## Arabidopsis thaliana PCS1 (Glutathione gamma-glutamylcysteinyltransferase 1) [Q9S7Z3]

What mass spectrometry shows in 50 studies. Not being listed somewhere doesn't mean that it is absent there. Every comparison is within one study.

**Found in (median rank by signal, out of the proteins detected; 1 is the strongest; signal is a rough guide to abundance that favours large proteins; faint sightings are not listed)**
• leaf epidermis (Arabidopsis thaliana with Fusarium graminearum)  rank 300 of 3600 (1 study)
• leaf epidermis  rank 340 of 3700 (1 study)
• cell suspension culture  rank 850 of 4800 (1 study)
• root  rank 1400 of 5700 (6 studies, 1300 to 2000)
• whole plant  rank 1400 of 4600 (5 studies, 1200 to 3300)
• shoot  rank 1400 of 4400 (5 studies, 1100 to 2300)
• leaf  rank 1200 of 2800 (11 studies, middle half 860 to 1400)
• seedling  rank 1600 of 4700 (13 studies, middle half 1400 to 1900)
• rosette  rank 1500 of 3800 (3 studies, 1300 to 1500)
• cultured cells  rank 1500 of 3500 (3 studies, 1400 to 2100)
• seedling (Arabidopsis thaliana with Actinacidiphila bryophytorum)  rank 1400 of 2400 (1 study)
• seedling (Arabidopsis thaliana with Actinacidiphila cocklensis)  rank 1400 of 2400 (1 study)

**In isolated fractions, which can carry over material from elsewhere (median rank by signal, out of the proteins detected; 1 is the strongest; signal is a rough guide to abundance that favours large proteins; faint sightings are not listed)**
• rosette, apoplast  rank 83 of 780 (1 study)
• hypocotyl, cytosol  rank 740 of 2900 (1 study)
• cell suspension culture, soluble fraction  rank 1300 of 6000 (1 study)

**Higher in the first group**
• leaves of Arabidopsis thaliana; amiNAA10 knockdown vs wild type: 1.7x (n=3)
• leaves of 28-day-old Arabidopsis thaliana plants; pNHP1 line vs wild type: 1.9x (n=3)
• leaves of 28-day-old Arabidopsis thaliana plants; pNHP2 line vs wild type: 1.9x (n=3)
• seeds of Arabidopsis thaliana accession Col-0; imbibed (48 h) vs after-ripened seeds, monosomal fraction: 7.7x (n=3)
• seeds of Arabidopsis thaliana accession Col-0; imbibed (48 h) vs freshly harvested seeds, polysomal fraction: 9.3x (n=3)
• 3-day-old Arabidopsis thaliana seedlings; bpg2 mutant with heterozygous uS10c deletion vs wild type: 3.3x (n=3)
• 12-day-old Arabidopsis thaliana seedlings; snap33-1 mutant vs wild type: 1.7x (n=3)
• whole Arabidopsis thaliana plants; var1-1 mutant vs wild type, under cold stress at 12 °C: 2x (n=3)
• Arabidopsis thaliana Col-0 plants; nitrogen starvation vs control with nitrogen: 1.9x (n=4)
• Arabidopsis thaliana plants; nitrogen starvation vs control with nitrogen, in atg5 knockout: 2x (n=4)
• Arabidopsis thaliana plants; nitrogen starvation vs control with nitrogen, in atg7 knockout: 2.1x (n=4)
• Arabidopsis thaliana plants; nitrogen starvation vs control with nitrogen, in atg8 nine-gene mutant: 2.1x (n=4)

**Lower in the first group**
• apoplastic cell wall-associated proteins extracted with CaCl2 from rosettes of Arabidopsis thaliana accession N14; cold acclimation vs non-acclimated: 3x (n=4)
• seeds of Arabidopsis thaliana accession Cvi-0 vs seeds of Arabidopsis thaliana accession Col-0; Cvi-0 vs Col-0, imbibed seeds, monosomal fraction: 3.7x (n=3)
• seeds of Arabidopsis thaliana accession Cvi-0 vs seeds of Arabidopsis thaliana accession Col-0; Cvi-0 vs Col-0, imbibed seeds, polysomal fraction: 2.8x (n=3)